## NP_001229990.1 – alpha-actinin-1 in Sus scrofa

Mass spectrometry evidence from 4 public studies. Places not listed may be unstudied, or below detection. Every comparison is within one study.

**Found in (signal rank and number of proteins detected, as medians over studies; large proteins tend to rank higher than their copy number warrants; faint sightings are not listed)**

• muscle satellite cells [no. 55 of 2700 (1 study)]
• maxillary alveolar bone [no. 93 of 430 (1 study)]
• biceps femoris muscle [no. 140 of 910 (1 study)]
• mandibular alveolar bone [no. 91 of 400 (1 study)]
• skeletal muscle (upper arm) [no. 190 of 1600 (1 study)]
• triceps brachii muscle [no. 150 of 950 (1 study)]
• skeletal muscle [no. 220 of 1800 (2 studies, 160 to 270)]
• skeletal muscle (thigh) [no. 230 of 1700 (1 study)]
• heart [no. 320 of 1300 (2 studies, 200 to 440)]